# Gly-Pro-Arg

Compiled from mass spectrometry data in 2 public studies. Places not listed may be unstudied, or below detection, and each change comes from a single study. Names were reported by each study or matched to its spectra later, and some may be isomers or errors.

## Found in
* jejunum lumen (Homo sapiens)	1 study
* small intestine lumen (microbial community with Homo sapiens)	1 study
* stool (microbial community with Homo sapiens)	1 study